== Free amino acids in human cells with tetracycline-regulated MYC after tetracycline withdrawal versus continued treatment ==

Cultured human cells carrying a tetracycline-regulated MYC gene were either kept in tetracycline for 48 h or treated for 48 h and then washed and grown without the drug for another 48 h. Free amino acids were then measured by targeted LC-MS/MS. Removing tetracycline switches the MYC transgene's expression state. MYC is a transcription factor that promotes growth and rewires amino acid metabolism, including glutamine use.

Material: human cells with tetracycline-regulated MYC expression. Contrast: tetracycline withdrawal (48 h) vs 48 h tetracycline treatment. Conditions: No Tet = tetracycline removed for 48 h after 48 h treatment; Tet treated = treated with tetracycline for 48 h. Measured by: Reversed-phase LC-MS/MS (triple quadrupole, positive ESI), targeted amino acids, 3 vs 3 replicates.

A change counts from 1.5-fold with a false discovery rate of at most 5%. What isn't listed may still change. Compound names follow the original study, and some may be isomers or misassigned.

Of 18 compounds tested, 2 were higher and none lower in “No Tet” than in “Tet treated”.

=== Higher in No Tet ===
name	fold	consistent replicates
Proline	2.8×	3/3
Asparagine	1.8×	3/3

Proline and asparagine rise after tetracycline is removed. Both are synthesized from glutamine-derived precursors, and MYC is known to promote proline synthesis and asparagine synthetase. Tetracyclines can also impair mitochondrial translation, and the two groups were harvested at different times, so part of the difference may not be due to MYC.